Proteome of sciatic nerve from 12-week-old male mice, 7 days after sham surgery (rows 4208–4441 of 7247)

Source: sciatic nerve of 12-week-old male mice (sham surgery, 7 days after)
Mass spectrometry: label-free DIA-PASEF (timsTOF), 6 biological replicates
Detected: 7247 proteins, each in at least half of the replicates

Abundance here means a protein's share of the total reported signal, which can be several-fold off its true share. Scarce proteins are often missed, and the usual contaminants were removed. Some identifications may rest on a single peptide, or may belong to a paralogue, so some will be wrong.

Rank	Gene	Protein id	Description	Share (ppm)	Detected in
4208	Tbxas1	P36423	Thromboxane-A synthase	19	6/6
4209	Ppp2r1b	Q7TNP2	Serine/threonine-protein phosphatase 2A 65 kDa regulatory subunit A beta isoform	19	6/6
4210	Tdrkh	Q80VL1	Tudor and KH domain-containing protein	19	6/6
4211	Ube4a	E9Q735	Ubiquitin conjugation factor E4 A	18	6/6
4212	Shoc2	O88520	Leucine-rich repeat protein SHOC-2	18	6/6
4213	Ubr3	Q5U430	E3 ubiquitin-protein ligase UBR3	18	6/6
4214	Cpsf1	Q9EPU4	Cleavage and polyadenylation specificity factor subunit 1	18	6/6
4215	Eif2b1	Q99LC8	Translation initiation factor eIF2B subunit alpha	18	6/6
4216	Epn3	Q91W69	Epsin-3	18	6/6
4217	Fermt1/Fermt2	P59113	Fermitin family homolog 1	18	6/6
4218	Apobec2	Q9WV35	C->U-editing enzyme APOBEC-2	18	6/6
4219	Mrps5	Q99N87	Small ribosomal subunit protein uS5m	18	6/6
4220	Nup88	Q8CEC0	Nuclear pore complex protein Nup88	18	6/6
4221	Dnase2	P56542	Deoxyribonuclease-2-alpha	18	6/6
4222	Lilrb4a	Q64281	Leukocyte immunoglobulin-like receptor subfamily B member 4A	18	4/6
4223	Retreg3	Q9CQV4	Reticulophagy regulator 3	18	6/6
4224	Evc2	Q8K1G2	Limbin	18	6/6
4225	Ecsit	Q9QZH6	Evolutionarily conserved signaling intermediate in Toll pathway, mitochondrial	18	6/6
4226	Lyve1	Q8BHC0	Lymphatic vessel endothelial hyaluronic acid receptor 1	18	6/6
4227	Btf3	Q64152	Transcription factor BTF3	18	6/6
4228	Parp12	Q8BZ20	Protein mono-ADP-ribosyltransferase PARP12	18	6/6
4229	Ocrl	Q6NVF0	Inositol polyphosphate 5-phosphatase OCRL	18	6/6
4230	Pik3r1	P26450	Phosphatidylinositol 3-kinase regulatory subunit alpha	18	6/6
4231	Rtn4ip1	Q924D0	NAD(P)H oxidoreductase RTN4IP1, mitochondrial	18	6/6
4232	Gbp6	A0A0G2JDV3	Guanylate-binding protein 6	18	6/6
4233	Hikeshi	Q9DD02	Protein Hikeshi	18	6/6
4234	Oxsm	Q9D404	3-oxoacyl-[acyl-carrier-protein] synthase, mitochondrial	18	6/6
4235	Plscr2	Q9DCW2	Phospholipid scramblase 2	18	6/6
4236	Spg21	Q9CQC8	Maspardin	18	6/6
4237	Far1	Q922J9	Fatty acyl-CoA reductase 1	18	6/6
4238	Agpat5	Q9D1E8	1-acyl-sn-glycerol-3-phosphate acyltransferase epsilon	18	6/6
4239	Stau1	Q9Z108	Double-stranded RNA-binding protein Staufen homolog 1	18	5/6
4240	Bdh2	Q8JZV9	Dehydrogenase/reductase SDR family member 6	18	6/6
4241	Lgals8	Q9JL15	Galectin-8	18	6/6
4242	Dapk3	O54784	Death-associated protein kinase 3	18	6/6
4243	Lrrfip2	Q91WK0	Leucine-rich repeat flightless-interacting protein 2	18	6/6
4244	Tbcel	Q8C5W3	Tubulin-specific chaperone cofactor E-like protein	18	6/6
4245	Map3k4	O08648	Mitogen-activated protein kinase kinase kinase 4	18	6/6
4246	Smndc1	Q8BGT7	Survival of motor neuron-related-splicing factor 30	18	6/6
4247	Tgtp1/Tgtp2	Q62293	T-cell-specific guanine nucleotide triphosphate-binding protein 1	18	5/6
4248	Scarb1	Q61009	Scavenger receptor class B member 1	18	6/6
4249	Rab3il1	Q8VDV3	Guanine nucleotide exchange factor for Rab-3A	18	6/6
4250	Tpcn1	Q9EQJ0	Two pore calcium channel protein 1	18	6/6
4251	Fhip2a	Q8CDM8	FHF complex subunit HOOK interacting protein 2A	18	6/6
4252	Vps13a	Q5H8C4	Intermembrane lipid transfer protein VPS13A	18	6/6
4253	Ppig	A2AR02	Peptidyl-prolyl cis-trans isomerase G	18	6/6
4254	Coro2b	Q8BH44	Coronin-2B	18	6/6
4255	Glmn	Q8BZM1	Glomulin	18	6/6
4256	Tango2	P54797	Transport and Golgi organization 2 homolog	18	6/6
4257	Vipas39	Q8BGQ1	Spermatogenesis-defective protein 39 homolog	18	6/6
4258	Ptp4a2	O70274	Protein tyrosine phosphatase type IVA 2	18	6/6
4259	Spock2	Q9ER58	Testican-2	18	6/6
4260	Ankrd13a	Q80UP5	Ankyrin repeat domain-containing protein 13A	18	6/6
4261	Itsn2	Q9Z0R6	Intersectin-2	18	6/6
4262	Ikbkb	O88351	Inhibitor of nuclear factor kappa-B kinase subunit beta	18	6/6
4263	Dglucy	Q8BH86	D-glutamate cyclase, mitochondrial	18	6/6
4264	Mta1	Q8K4B0	Metastasis-associated protein MTA1	18	6/6
4265	Kif1b	Q60575	Kinesin-like protein KIF1B	18	6/6
4266	Adamtsl4	Q80T21	ADAMTS-like protein 4	18	6/6
4267	Jagn1	Q5XKN4	Protein jagunal homolog 1	18	6/6
4268	Ube2g2	P60605	Ubiquitin-conjugating enzyme E2 G2	18	3/6
4269	Lsm14a	Q8K2F8	Protein LSM14 homolog A	18	6/6
4270	Prpf31	Q8CCF0	U4/U6 small nuclear ribonucleoprotein Prp31	18	6/6
4271	Frg1	P97376	Protein FRG1	18	6/6
4272	Sfrp1	Q8C4U3	Secreted frizzled-related protein 1	18	6/6
4273	Cpsf3	Q9QXK7	Cleavage and polyadenylation specificity factor subunit 3	18	5/6
4274	Mgat2	Q921V5	Alpha-1,6-mannosyl-glycoprotein 2-beta-N-acetylglucosaminyltransferase	18	6/6
4275	Aldh1l2	Q8K009	Mitochondrial 10-formyltetrahydrofolate dehydrogenase	18	6/6
4276	Abhd11	Q8K4F5	sn-1-specific diacylglycerol lipase ABHD11	18	6/6
4277	Gosr1	O88630	Golgi SNAP receptor complex member 1	18	6/6
4278	Notch2	O35516	Neurogenic locus notch homolog protein 2	18	6/6
4279	Sparcl1	P70663	SPARC-like protein 1	18	6/6
4280	Rpa3	Q9CQ71	Replication protein A 14 kDa subunit	18	6/6
4281	Mta3	Q924K8	Metastasis-associated protein MTA3	18	6/6
4282	Scin	Q60604	Scinderin	18	6/6
4283	Dock10	Q8BZN6	Dedicator of cytokinesis protein 10	18	6/6
4284	Fuca1	Q99LJ1	Tissue alpha-L-fucosidase	18	6/6
4285	Pard3	Q99NH2	Partitioning defective 3 homolog	18	6/6
4286	Pdxp	P60487	Chronophin	18	6/6
4287	Ythdf3	Q8BYK6	YTH domain-containing family protein 3	18	6/6
4288	Isoc2a	P85094	Isochorismatase domain-containing protein 2A	18	6/6
4289	Gucy1b1	O54865	Guanylate cyclase soluble subunit beta-1	18	6/6
4290	Mvb12a	Q78HU3	Multivesicular body subunit 12A	18	6/6
4291	Plxnb3	Q9QY40	Plexin-B3	18	6/6
4292	Syne2	Q6ZWQ0	Nesprin-2	18	6/6
4293	Efr3a	Q8BG67	Protein EFR3 homolog A	18	6/6
4294	Lyplal1	Q3UFF7	Lysophospholipase-like protein 1	18	6/6
4295	Litaf	Q9JLJ0	Lipopolysaccharide-induced tumor necrosis factor-alpha factor homolog	18	4/6
4296	Cyp2f2	P33267	Cytochrome P450 2F2	18	6/6
4297	Ppm1l	Q8BHN0	Protein phosphatase 1L	18	6/6
4298	Anapc2	Q8BZQ7	Anaphase-promoting complex subunit 2	18	6/6
4299	Tpmt	O55060	Thiopurine S-methyltransferase	18	6/6
4300	Mapkap1	Q8BKH7	Target of rapamycin complex 2 subunit MAPKAP1	18	6/6
4301	Ablim2	Q8BL65	Actin-binding LIM protein 2	18	6/6
4302	Iglc2/Iglc3	P01844	Ig lambda-2 chain C region	18	5/6
4303	Fzd2/Fzd7	Q9JIP6	Frizzled-2	18	6/6
4304	Anapc5	Q8BTZ4	Anaphase-promoting complex subunit 5	18	6/6
4305	Unk	Q8BL48	RING finger protein unkempt homolog	18	5/6
4306	Tmem201	A2A8U2	Transmembrane protein 201	18	6/6
4307	Cers4	Q9D6J1	Ceramide synthase 4	18	6/6
4308	Slc30a7	Q9JKN1	Zinc transporter 7	18	5/6
4309	Galnt16	Q9JJ61	Polypeptide N-acetylgalactosaminyltransferase 16	18	6/6
4310	Wdr54	Q9R0D8	WD repeat-containing protein 54	18	6/6
4311	Dlg4	Q62108	Disks large homolog 4	18	6/6
4312	Ascc1	Q9D8Z1	Activating signal cointegrator 1 complex subunit 1	18	4/6
4313	Gpsm1	Q6IR34	G-protein-signaling modulator 1	18	6/6
4314	Sec11c	Q9D8V7	Signal peptidase complex catalytic subunit SEC11C	18	6/6
4315	Sphk2	Q9JIA7	Sphingosine kinase 2	18	6/6
4316	Osbpl5/Osbpl8	Q9ER64	Oxysterol-binding protein-related protein 5	18	6/6
4317	Lrch3	Q8BVU0	DISP complex protein LRCH3	18	6/6
4318	Stx5	Q8K1E0	Syntaxin-5	18	6/6
4319	Ik	Q9Z1M8	Protein Red	18	6/6
4320	Vps35l	Q8BWQ6	VPS35 endosomal protein-sorting factor-like	18	6/6
4321	Lhpp	Q9D7I5	Phospholysine phosphohistidine inorganic pyrophosphate phosphatase	18	6/6
4322	Fads2	Q9Z0R9	Acyl-CoA 6-desaturase	18	6/6
4323	Ube2j1	Q9JJZ4	Ubiquitin-conjugating enzyme E2 J1	18	6/6
4324	Babam2	Q8K3W0	BRISC and BRCA1-A complex member 2	18	6/6
4325	Casp1	P29452	Caspase-1	18	6/6
4326	Cdkn2aip	Q8BI72	CDKN2A-interacting protein	18	6/6
4327	Armcx3	Q8BHS6	Armadillo repeat-containing X-linked protein 3	18	6/6
4328	Saraf	Q8R3Q0	Store-operated calcium entry-associated regulatory factor	18	6/6
4329	Supt4h1a/Supt4h1b	P63271	Transcription elongation factor SPT4-A	17	6/6
4330	Fibp	Q9JI19	Acidic fibroblast growth factor intracellular-binding protein	17	6/6
4331	Apom	Q9Z1R3	Apolipoprotein M	17	6/6
4332	Mrpl2	Q9D773	Large ribosomal subunit protein uL2m	17	3/6
4333	Optn	Q8K3K8	Optineurin	17	6/6
4334	Ahsa2	Q8N9S3	Activator of 90 kDa heat shock protein ATPase homolog 2	17	6/6
4335	Parp9	Q8CAS9	Protein mono-ADP-ribosyltransferase PARP9	17	6/6
4336	Clcc1	Q99LI2	Chloride channel CLIC-like protein 1	17	6/6
4337	Rab33a/Rab33b	P97950	Ras-related protein Rab-33A	17	5/6
4338	Ppl	Q9R269	Periplakin	17	5/6
4339	Specc1l	Q2KN98	Cytospin-A	17	6/6
4340	Aldh1a7	O35945	Aldehyde dehydrogenase, cytosolic 1	17	6/6
4341	Pak3	Q61036	Serine/threonine-protein kinase PAK 3	17	6/6
4342	Tspan9	Q8BJU2	Tetraspanin-9	17	6/6
4343	Aldh1b1	Q9CZS1	Aldehyde dehydrogenase X, mitochondrial	17	6/6
4344	Smad4	P97471	Mothers against decapentaplegic homolog 4	17	6/6
4345	Clic6	Q8BHB9	Chloride intracellular channel protein 6	17	6/6
4346	Nup37	Q9CWU9	Nucleoporin Nup37	17	6/6
4347	Rbsn	Q80Y56	Rabenosyn-5	17	6/6
4348	Tsc2	Q61037	Tuberin	17	6/6
4349	Sh3bgrl2	Q8BG73	SH3 domain-binding glutamic acid-rich-like protein 2	17	6/6
4350	Smarca4	Q3TKT4	SWI/SNF-related matrix-associated actin-dependent regulator of chromatin subfamily A member 4	17	6/6
4351	Rrm2b	Q6PEE3	Ribonucleoside-diphosphate reductase subunit M2 B	17	6/6
4352	Tubal3	Q3UX10	Tubulin alpha chain-like 3	17	6/6
4353	Parvb	Q9ES46	Beta-parvin	17	6/6
4354	Dhx29	Q6PGC1	ATP-dependent RNA helicase DHX29	17	6/6
4355	Tmem100	Q9CQG9	Transmembrane protein 100	17	4/6
4356	Rrs1	Q9CYH6	Ribosome biogenesis regulatory protein homolog	17	5/6
4357	Abcf3	Q8K268	ATP-binding cassette sub-family F member 3	17	6/6
4358	Hycc1	Q6P9N1	Hyccin	17	6/6
4359	Mrps34	Q9JIK9	Small ribosomal subunit protein mS34	17	6/6
4360	Dusp14	Q9JLY7	Dual specificity protein phosphatase 14	17	6/6
4361	Cln8	Q9QUK3	Protein CLN8	17	6/6
4362	Cyp39a1	Q9JKJ9	24-hydroxycholesterol 7-alpha-hydroxylase	17	6/6
4363	Creb1	Q01147	Cyclic AMP-responsive element-binding protein 1	17	6/6
4364	Mrpl23	O35972	Large ribosomal subunit protein uL23m	17	6/6
4365	Sumf1	Q8R0F3	Formylglycine-generating enzyme	17	5/6
4366	Spats2l	Q91WJ7	SPATS2-like protein	17	5/6
4367	Lrrc40	Q9CRC8	Leucine-rich repeat-containing protein 40	17	6/6
4368	Hddc2	Q3SXD3	5'-deoxynucleotidase HDDC2	17	6/6
4369	Armc8	Q9DBR3	Armadillo repeat-containing protein 8	17	6/6
4370	Plekhf2	Q91WB4	Pleckstrin homology domain-containing family F member 2	17	6/6
4371	Specc1	Q5SXY1	Cytospin-B	17	6/6
4372	Sh3tc2	Q80VA5	SH3 domain and tetratricopeptide repeat-containing protein 2	17	5/6
4373	Nelfb	Q8C4Y3	Negative elongation factor B	17	6/6
4374	Sepsecs	Q6P6M7	O-phosphoseryl-tRNA(Sec) selenium transferase	17	6/6
4375	Tspan14	Q8QZY6	Tetraspanin-14	17	6/6
4376	Filip1l	Q6P6L0	Filamin A-interacting protein 1-like	17	6/6
4377	Sema3b	Q62177	Semaphorin-3B	17	6/6
4378	Sort1	Q6PHU5	Sortilin	17	6/6
4379	Pdcl	Q9DBX2	Phosducin-like protein	17	6/6
4380	Aqr	Q8CFQ3	RNA helicase aquarius	17	5/6
4381	Acsl3	Q9CZW4	Fatty acid CoA ligase Acsl3	17	6/6
4382	Slain2	Q8CI08	SLAIN motif-containing protein 2	17	6/6
4383	Brap	Q99MP8	BRCA1-associated protein	17	6/6
4384	Klc4	Q9DBS5	Kinesin light chain 4	17	6/6
4385	Fmn2	Q9JL04	Formin-2	17	6/6
4386	Nrp2	O35375	Neuropilin-2	17	6/6
4387	Slc35f6	Q8VE96	Solute carrier family 35 member F6	17	5/6
4388	Sipa1l2	Q80TE4	Signal-induced proliferation-associated 1-like protein 2	17	6/6
4389	Reep2	Q8VCD6	Receptor expression-enhancing protein 2	17	6/6
4390	Htra3	Q9D236	Serine protease HTRA3	17	5/6
4391	Iscu	Q9D7P6	Iron-sulfur cluster assembly enzyme ISCU	17	6/6
4392	Mrpl19	Q9D338	Large ribosomal subunit protein bL19m	17	6/6
4393	Tbl1x/Tbl1xr1	Q9QXE7	F-box-like/WD repeat-containing protein TBL1X	17	6/6
4394	Pdlim2	Q8R1G6	PDZ and LIM domain protein 2	17	6/6
4395	Uqcc1	Q9CWU6	Ubiquinol-cytochrome c reductase complex assembly factor 1	17	6/6
4396	Mrpl38	Q8K2M0	Large ribosomal subunit protein mL38	17	6/6
4397	Papola	Q61183	Poly(A) polymerase alpha	17	6/6
4398	Gas2l3	Q3UWW6	GAS2-like protein 3	17	6/6
4399	Max	P28574	Protein max	17	6/6
4400	Kct2	Q8K201	Keratinocyte-associated transmembrane protein 2	17	6/6
4401	Lig3	P97386	DNA ligase 3	17	6/6
4402	Rbm26	Q6NZN0	RNA-binding protein 26	17	6/6
4403	Mfn1	Q811U4	Mitofusin-1	17	6/6
4404	Ivns1abp	Q920Q8	Influenza virus NS1A-binding protein homolog	17	6/6
4405	Crabp1	P62965	Cellular retinoic acid-binding protein 1	17	6/6
4406	Mrpl16	Q99N93	Large ribosomal subunit protein uL16m	17	6/6
4407	Prpf40a	Q9R1C7	Pre-mRNA-processing factor 40 homolog A	17	6/6
4408	Rnf123	Q5XPI3	E3 ubiquitin-protein ligase RNF123	17	6/6
4409	Trip6	Q9Z1Y4	Thyroid receptor-interacting protein 6	17	6/6
4410	Pds5a	Q6A026	Sister chromatid cohesion protein PDS5 homolog A	17	6/6
4411	Tbl1xr1	Q8BHJ5	F-box-like/WD repeat-containing protein TBL1XR1	17	6/6
4412	Tp53rkb	Q99PW4	EKC/KEOPS complex subunit Tp53rkb	17	6/6
4413	Vnn1	Q9Z0K8	Pantetheinase	17	6/6
4414	Thrsp	Q62264	Thyroid hormone-inducible hepatic protein	17	6/6
4415	Btk	P35991	Tyrosine-protein kinase BTK	17	5/6
4416	Slc4a4	O88343	Electrogenic sodium bicarbonate cotransporter 1	17	6/6
4417	Ear1	P97426	Eosinophil cationic protein 1	17	6/6
4418	Gpam	Q61586	Glycerol-3-phosphate acyltransferase 1, mitochondrial	17	6/6
4419	Mpc2	Q9D023	Mitochondrial pyruvate carrier 2	17	6/6
4420	Olfml2b	Q3V1G4	Olfactomedin-like protein 2B	17	5/6
4421	Odr4	Q4PJX1	Protein odr-4 homolog	17	6/6
4422	Sptlc1	O35704	Serine palmitoyltransferase 1	17	6/6
4423	Lims2	Q91XD2	LIM and senescent cell antigen-like-containing domain protein 2	17	6/6
4424	Tmem167a	Q9CR64	Protein kish-A	17	4/6
4425	Sfrp4	Q9Z1N6	Secreted frizzled-related sequence protein 4	17	6/6
4426	Cyp2d11	P24457	Cytochrome P450 2D11	17	5/6
4427	Zranb2	Q9R020	Zinc finger Ran-binding domain-containing protein 2	17	6/6
4428	Abca1	P41233	Phospholipid-transporting ATPase ABCA1	17	5/6
4429	Entpd3	Q8BFW6	Ectonucleoside triphosphate diphosphohydrolase 3	17	6/6
4430	Stag2	O35638	Cohesin subunit SA-2	17	6/6
4431	Osbpl6	Q8BXR9	Oxysterol-binding protein-related protein 6	17	6/6
4432	Cdc73	Q8JZM7	Parafibromin	17	6/6
4433	Serpinb1b	Q8VHP7	Leukocyte elastase inhibitor B	17	6/6
4434	Ndel1	Q9ERR1	Nuclear distribution protein nudE-like 1	17	6/6
4435	Ubac2	Q8R1K1	Ubiquitin-associated domain-containing protein 2	17	6/6
4436	Nudt12	Q9DCN1	NAD-capped RNA hydrolase NUDT12	17	6/6
4437	Nudcd3	Q8R1N4	NudC domain-containing protein 3	17	6/6
4438	Snx32/Snx6	Q80ZJ7	Sorting nexin-32	17	6/6
4439	Prkacb	P68181	cAMP-dependent protein kinase catalytic subunit beta	16	6/6
4440	Rbm22	Q8BHS3	Pre-mRNA-splicing factor RBM22	16	6/6
4441	Micall2	Q3TN34	MICAL-like protein 2	16	6/6